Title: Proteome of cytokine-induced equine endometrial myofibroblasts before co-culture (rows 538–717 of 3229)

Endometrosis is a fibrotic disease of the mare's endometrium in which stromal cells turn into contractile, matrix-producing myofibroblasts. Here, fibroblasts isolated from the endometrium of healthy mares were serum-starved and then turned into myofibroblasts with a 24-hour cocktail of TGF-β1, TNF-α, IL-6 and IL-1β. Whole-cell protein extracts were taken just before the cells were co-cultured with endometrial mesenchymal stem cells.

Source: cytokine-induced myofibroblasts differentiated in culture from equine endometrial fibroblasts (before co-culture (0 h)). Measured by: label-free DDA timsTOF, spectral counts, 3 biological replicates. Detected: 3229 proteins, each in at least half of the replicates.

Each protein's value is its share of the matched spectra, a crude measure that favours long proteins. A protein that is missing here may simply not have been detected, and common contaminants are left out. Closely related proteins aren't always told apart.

538. RPL8 (Large ribosomal subunit protein uL2) [480 ppm]
539. IKBIP (IKBKB interacting protein) [480 ppm]
540. NCAM1 (Neural cell adhesion molecule 1) [480 ppm]
541. MMP2 (72 kDa type IV collagenase) [480 ppm]
542. LOC100054696 (DnaJ homolog subfamily A member 1) [480 ppm]
543. APPL2 (Adaptor protein, phosphotyrosine interacting with PH domain and leucine zipper 2) [480 ppm]
544. PSME1 (Proteasome activator complex subunit 1) [470 ppm]
545. RPS10 (Small ribosomal subunit protein eS10) [470 ppm]
546. HOOK3 (Hook microtubule tethering protein 3) [470 ppm]
547. SSB (Lupus La protein-like protein) [470 ppm]
548. RPS5 (Small ribosomal subunit protein uS7) [470 ppm]
549. TOM1 (Target of myb1 membrane trafficking protein) [470 ppm]
550. NAMPT (Nicotinamide phosphoribosyltransferase) [470 ppm]
551. AKR1B1 (Aldo-keto reductase family 1 member B1) [470 ppm]
552. ARPC2 (Arp2/3 complex 34 kDa subunit) [470 ppm]
553. CSPG4 (Chondroitin sulfate proteoglycan 4) [470 ppm]
554. ST13 (ST13 Hsp70 interacting protein) [470 ppm]
555. PYCR1 (pyrroline-5-carboxylate reductase) [470 ppm]
556. ME1 (Malic enzyme) [470 ppm]
557. SERPINB1 (Leukocyte elastase inhibitor) [470 ppm]
558. QARS1 (Glutaminyl-tRNA synthetase 1) [470 ppm]
559. CAPNS1 (Calpain small subunit 1) [470 ppm]
560. A0A9L0RPI3 (UV excision repair protein RAD23) [470 ppm]
561. LOC100034005 (Large ribosomal subunit protein uL22) [470 ppm]
562. EZR (Ezrin) [470 ppm]
563. FUBP1 (Far upstream element binding protein 1) [460 ppm]
564. FLII (FLII actin remodeling protein) [460 ppm]
565. RDX (Radixin) [460 ppm]
566. STAM (Signal transducing adaptor molecule) [460 ppm]
567. RPS2 (Small ribosomal subunit protein uS5) [460 ppm]
568. PSMD5 (26S proteasome non-ATPase regulatory subunit 5) [460 ppm]
569. DDAH1 (Dimethylarginine dimethylaminohydrolase 1) [460 ppm]
570. NSFL1C (NSFL1 cofactor p47) [460 ppm]
571. TNPO1 (Transportin 1) [460 ppm]
572. LUZP1 (Leucine zipper protein 1) [460 ppm]
573. PDGFRB (Platelet-derived growth factor receptor beta) [460 ppm]
574. HNRNPH3 (Heteroous nuclear ribonucleoprotein H3) [450 ppm]
575. TUBB2B (Tubulin beta chain) [450 ppm]
576. PGLS (6-phosphogluconolactonase) [450 ppm]
577. CAPZA2 (F-actin-capping protein subunit alpha-2) [450 ppm]
578. HSD17B4 (Hydroxysteroid 17-beta dehydrogenase 4) [450 ppm]
579. RPL7A (60S ribosomal protein L7a) [450 ppm]
580. PAICS (PurE domain-containing protein) [450 ppm]
581. PFKL (ATP-dependent 6-phosphofructokinase) [450 ppm]
582. DCTN2 (Dynactin subunit 2) [450 ppm]
583. DYNC1I2 (Cytoplasmic dynein 1 intermediate chain 2) [450 ppm]
584. NUCB2 (Nucleobindin 2) [450 ppm]
585. CRTAP (Cartilage associated protein) [450 ppm]
586. CORO1C (Coronin) [450 ppm]
587. PSMD4 (26S proteasome non-ATPase regulatory subunit 4) [450 ppm]
588. C1QBP (Complement component 1 Q subcomponent-binding protein, mitochondrial) [450 ppm]
589. GNAI2 (Guanine nucleotide-binding protein G(i) subunit alpha-2) [450 ppm]
590. LIMD1 (LIM domain-containing protein 1) [450 ppm]
591. ACAA2 (Acetyl-CoA acyltransferase 2) [450 ppm]
592. STK24 (non-specific serine/threonine protein kinase) [450 ppm]
593. GLRX3 (Glutaredoxin 3) [450 ppm]
594. OLA1 (Obg-like ATPase 1) [450 ppm]
595. ITGA1 (Integrin subunit alpha 1) [450 ppm]
596. RUVBL1 (RuvB-like helicase) [440 ppm]
597. PITPNB (Phosphatidylinositol transfer protein beta isoform) [440 ppm]
598. GSPT1 (G1 to S phase transition 1) [440 ppm]
599. NDUFS1 (NADH-ubiquinone oxidoreductase 75 kDa subunit, mitochondrial) [440 ppm]
600. PRKAR2A (cAMP-dependent protein kinase type II-alpha regulatory subunit) [440 ppm]
601. PDHB (Pyruvate dehydrogenase E1 component subunit beta) [440 ppm]
602. GLS (glutaminase) [440 ppm]
603. UBAP2L (Ubiquitin associated protein 2 like) [440 ppm]
604. ALDH18A1 (Delta-1-pyrroline-5-carboxylate synthase) [440 ppm]
605. UBE2V2 (Ubiquitin-conjugating enzyme E2 variant 2) [440 ppm]
606. EIF2S1 (Eukaryotic translation initiation factor 2 subunit 1) [440 ppm]
607. PPA1 (Inorganic pyrophosphatase) [440 ppm]
608. NPC2 (NPC intracellular cholesterol transporter 2) [440 ppm]
609. FKBP4 (peptidylprolyl isomerase) [440 ppm]
610. PARVA (Parvin alpha) [440 ppm]
611. SRRT (Arsenite-resistance protein 2) [440 ppm]
612. TGFB1I1 (Transforming growth factor beta-1-induced transcript 1 protein) [440 ppm]
613. MARS1 (methionine--tRNA ligase) [440 ppm]
614. ITGB3 (Integrin beta) [440 ppm]
615. PAPSS1 (3'-phosphoadenosine 5'-phosphosulfate synthase 1) [430 ppm]
616. SELENBP1 (Methanethiol oxidase) [430 ppm]
617. TMPO (Thymopoietin) [430 ppm]
618. DNPEP (Aspartyl aminopeptidase) [430 ppm]
619. SDHA (Succinate dehydrogenase [ubiquinone] flavoprotein subunit, mitochondrial) [430 ppm]
620. SCFD1 (Sec1 family domain containing 1) [430 ppm]
621. CPNE1 (Copine 1) [430 ppm]
622. COPS2 (COP9 signalosome complex subunit 2) [430 ppm]
623. NAPA (NSF attachment protein alpha) [430 ppm]
624. ATP1B3 (Sodium/potassium-transporting ATPase subunit beta) [430 ppm]
625. PABPC4 (Polyadenylate-binding protein) [430 ppm]
626. CFL2 (Cofilin-2) [430 ppm]
627. HNRNPUL1 (Heteroous nuclear ribonucleoprotein U like 1) [430 ppm]
628. GMPS (GMP synthase (glutamine-hydrolyzing)) [430 ppm]
629. IRGQ (Immunity related GTPase Q) [430 ppm]
630. CCAR2 (Cell cycle and apoptosis regulator 2) [430 ppm]
631. CLTA (Clathrin light chain) [430 ppm]
632. HADHB (Trifunctional enzyme subunit beta, mitochondrial) [430 ppm]
633. GALNT1 (Polypeptide N-acetylgalactosaminyltransferase) [430 ppm]
634. IGF2BP2 (Insulin like growth factor 2 mRNA binding protein 2) [430 ppm]
635. TGFBI (Transforming growth factor-beta-induced protein ig-h3) [430 ppm]
636. MDH1 (Malate dehydrogenase) [420 ppm]
637. PSMD3 (Proteasome 26S subunit, non-ATPase 3) [420 ppm]
638. COL5A2 (Collagen type V alpha 2 chain) [420 ppm]
639. ALAD (Delta-aminolevulinic acid dehydratase) [420 ppm]
640. NDRG1 (Protein NDRG1) [420 ppm]
641. GCLC (Glutamate--cysteine ligase) [420 ppm]
642. IMPDH2 (Inosine-5'-monophosphate dehydrogenase) [420 ppm]
643. SYNCRIP (Synaptotagmin binding cytoplasmic RNA interacting protein) [420 ppm]
644. IMPA1 (Inositol-1-monophosphatase) [420 ppm]
645. A0A9L0SM73 (60S ribosomal protein L6) [420 ppm]
646. VDAC3 (Voltage-dependent anion-selective channel protein 3) [420 ppm]
647. EIF3L (Eukaryotic translation initiation factor 3 subunit L) [420 ppm]
648. DLG1 (Disks large homolog 1) [420 ppm]
649. RHOA (Transforming protein RhoA) [420 ppm]
650. RAB14 (Ras-related protein Rab-14) [420 ppm]
651. VARS1 (Valine--tRNA ligase) [420 ppm]
652. DDX6 (RNA helicase) [410 ppm]
653. OSTF1 (Osteoclast-stimulating factor 1) [410 ppm]
654. RPL10 (Large ribosomal subunit protein uL16) [410 ppm]
655. PPID (peptidylprolyl isomerase) [410 ppm]
656. RUVBL2 (RuvB-like helicase) [410 ppm]
657. PSAT1 (phosphoserine transaminase) [410 ppm]
658. SLC44A1 (Choline transporter-like protein) [410 ppm]
659. EIF5 (Eukaryotic translation initiation factor 5) [410 ppm]
660. THBS2 (Thrombospondin 2) [410 ppm]
661. NAGA (Alpha-galactosidase) [410 ppm]
662. PSMD12 (Proteasome 26S subunit, non-ATPase 12) [410 ppm]
663. UGP2 (UTP--glucose-1-phosphate uridylyltransferase) [410 ppm]
664. MANF (Mesencephalic astrocyte derived neurotrophic factor) [410 ppm]
665. RPS14 (Small ribosomal subunit protein uS11) [410 ppm]
666. TIMP1 (Metalloproteinase inhibitor 1) [410 ppm]
667. PPL (Periplakin) [410 ppm]
668. GLB1 (Beta-galactosidase) [410 ppm]
669. RPL22 (Large ribosomal subunit protein eL22) [400 ppm]
670. AP2A2 (AP-2 complex subunit alpha) [400 ppm]
671. RAC1 (Rac family small GTPase 1) [400 ppm]
672. CD44 (CD44 antigen) [400 ppm]
673. EFTUD2 (116 kDa U5 small nuclear ribonucleoprotein component) [400 ppm]
674. A0A3Q2HJE7 (Cystatin domain-containing protein) [400 ppm]
675. TMED10 (Transmembrane emp24 domain-containing protein 10) [400 ppm]
676. TFRC (Transferrin receptor protein 1) [400 ppm]
677. RPS19 (Small ribosomal subunit protein eS19) [400 ppm]
678. UPF1 (UPF1 RNA helicase and ATPase) [400 ppm]
679. RBBP4 (RB binding protein 4, chromatin remodeling factor) [400 ppm]
680. APRT (Adenine phosphoribosyltransferase) [400 ppm]
681. DDOST (Dolichyl-diphosphooligosaccharide--protein glycosyltransferase 48 kDa subunit) [400 ppm]
682. CLU (Clusterin) [400 ppm]
683. PIN1 (Peptidyl-prolyl cis-trans isomerase) [400 ppm]
684. GNPNAT1 (Glucosamine 6-phosphate N-acetyltransferase) [400 ppm]
685. REXO2 (RNA exonuclease 2) [400 ppm]
686. ALDH1A3 (Aldehyde dehydrogenase 1 family member A3) [400 ppm]
687. EIF4A2 (Eukaryotic initiation factor 4A-II) [400 ppm]
688. CD63 (Tetraspanin) [400 ppm]
689. TXNDC17 (Thioredoxin domain-containing protein 17) [400 ppm]
690. SLC25A5 (ADP/ATP translocase) [390 ppm]
691. PRDX5 (Peroxiredoxin-5) [390 ppm]
692. PRKAR1A (cAMP-dependent protein kinase type I-alpha regulatory subunit) [390 ppm]
693. SET (SET nuclear proto-oncogene) [390 ppm]
694. AK3 (GTP:AMP phosphotransferase AK3, mitochondrial) [390 ppm]
695. RAB1A (Ras-related protein Rab-1A) [390 ppm]
696. SNX1 (Sorting nexin 1) [390 ppm]
697. RPL3 (Large ribosomal subunit protein uL3) [390 ppm]
698. PAFAH1B1 (Platelet-activating factor acetylhydrolase IB subunit alpha) [390 ppm]
699. TWF1 (Twinfilin-1) [390 ppm]
700. PAWR (Pro-apoptotic WT1 regulator) [390 ppm]
701. PSME2 (Proteasome activator complex subunit 2) [390 ppm]
702. RAB23 (RAB23, member RAS onco family) [390 ppm]
703. SEC13 (Protein SEC13 homolog) [390 ppm]
704. GCN1 (GCN1 activator of EIF2AK4) [390 ppm]
705. FKBP7 (peptidylprolyl isomerase) [390 ppm]
706. TMOD3 (Tropomodulin 3) [390 ppm]
707. SNRNP200 (U5 small nuclear ribonucleoprotein 200 kDa helicase) [380 ppm]
708. SCP2 (Sterol carrier protein 2) [380 ppm]
709. A0A5F5PII4 (E2 ubiquitin-conjugating enzyme) [380 ppm]
710. GOLGB1 (Golgin B1) [380 ppm]
711. COX4I1 (Cytochrome c oxidase subunit 4 isoform 1, mitochondrial) [380 ppm]
712. TFG (Trafficking from ER to golgi regulator) [380 ppm]
713. PPP1R7 (Protein phosphatase 1 regulatory subunit 7) [380 ppm]
714. SH3KBP1 (SH3 domain containing kinase binding protein 1) [380 ppm]
715. ABCE1 (ATP binding cassette subfamily E member 1) [380 ppm]
716. CYB5R3 (NADH-cytochrome b5 reductase) [380 ppm]
717. MARCKSL1 (MARCKS-related protein) [380 ppm]